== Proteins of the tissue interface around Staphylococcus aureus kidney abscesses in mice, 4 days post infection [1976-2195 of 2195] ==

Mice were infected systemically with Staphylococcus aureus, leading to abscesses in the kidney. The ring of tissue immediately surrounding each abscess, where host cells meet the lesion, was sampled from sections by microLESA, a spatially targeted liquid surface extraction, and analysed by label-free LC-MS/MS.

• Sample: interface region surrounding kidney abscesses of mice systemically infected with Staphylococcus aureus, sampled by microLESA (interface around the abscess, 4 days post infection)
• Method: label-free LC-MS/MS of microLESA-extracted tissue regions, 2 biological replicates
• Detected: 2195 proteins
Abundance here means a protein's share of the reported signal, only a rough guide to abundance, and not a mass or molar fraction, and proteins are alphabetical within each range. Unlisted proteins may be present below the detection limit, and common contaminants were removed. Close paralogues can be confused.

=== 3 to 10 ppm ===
• Acot7
• Actl6a
• Acy1
• Afg3l2
• Akt1s1
• Ampd3
• Aoc3
• Arhgap17
• Arl3
• Arln
• Atp2a3
• Atrx
• Aup1
• Bag6
• Baiap2
• Bcap29
• Bcas2
• Brd4
• Camk2g
• Casp8
• Cc2d1b
• Ccar2
• Ccdc93
• Cdh2
• Cdhr5
• Cdk5rap3
• Cgref1
• Chlsn
• Chmp2a
• Ciao2b
• Clic5
• Clpp
• Cltrn
• Cluh
• Cnot2
• Coa7
• Commd10
• Comt
• Cops8
• Cpn2
• Cul3
• Cwc15
• Cyp4a14
• Cyth1
• Dazap1
• Dennd2b
• Dhrs1
• Dpp3
• Dpy30
• Eif4g3
• Emb
• Emd
• Eml4
• eno from Staphylococcus aureus
• Esyt2
• Exoc2
• Fahd2a
• Fkbp8
• Fmnl2
• Frg1
• Fxr1
• Gaa
• Gbp9
• Gcat
• Get3
• Gna13
• Gng12
• Gphn
• Gprc5c
• Hexim1
• Hgd
• Hip1r
• Hnrnpll
• Hsd11b1
• Hspa2
• Iars1
• Ifi204
• Ifi35
• Igha
• Impa2
• Inf2
• Itgav
• Itih2
• Kif3a
• Kyat3
• Kynu
• Lamb1
• Lamp1
• Larp4b
• Lemd2
• Lztfl1
• Map1s
• Map4k4
• Mapk14
• Mcm2
• Mmp8
• Morc3
• Mov10
• Mrpl15
• Mthfd1l
• Myef2
• Myg1
• Myo9b
• N4bp1
• Nadk2
• Ncam1
• Ncbp1
• Nmi
• Nsd3
• Nub1
• Nudt5
• Nup210
• Nup214
• Nup54
• Nup93
• Ociad1
• Otud4
• Pacsin3
• Pdcd10
• Pdcd11
• Pdk3
• Pecam1
• Pfdn6
• Pigr
• Pip4k2b
• Pitrm1
• Pla2g4a
• Plcb3
• Plod2
• Podxl
• Ppme1
• Ppp1r10
• Ppp1r2
• Ppp1r8
• Ppp2r5e
• Ppp4r2
• Preb
• Prg4
• Prmt5
• Prp4k
• Prpf38a
• Prrc1
• Ptbp3
• Pten
• Ptpn18
• Rab35
• Rabep2
• Rad50
• Rasip1
• Rbbp5
• Rbm12
• Rbm25
• Rbm47
• Rbms1/Rbms3
• Rbx1
• Rcn2
• Rock1
• Rpl36
• Sap18
• Sar1b
• Scamp3
• Sephs2
• Septin5
• Septin6
• Serpina10
• Setd3
• Sh3d19
• Skt
• Slc12a7
• Slc1a5
• Slc25a11
• Smap1
• Smarce1
• Snrpf
• Sntb2
• Snx27
• Snx7
• Snx9
• Sp1
• Sp3
• Srp14
• Stim1
• Sting1
• Stk4
• Strn3
• Strn4
• Tap2
• Tbc1d15
• Tcerg1
• Tfrc
• Thumpd1
• Timm13
• Tm9sf2
• Tmx3
• Tom1
• Tomm70
• Trappc8
• Ube3a
• Usp8
• Vdac3
• Vps13c
• Vta1
• Vti1a
• Wtap
• Xrn1
• Ythdf2
• Zc3hc1
• Zdhhc5
• Zfp185
• Znfx1
• Zzef1

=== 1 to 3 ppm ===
• Bicd2
• Commd1
• Cops7a
• Cpne2
• Dtx3l
• Fkbp10
• Mrpl49
• Os9
• Rdh16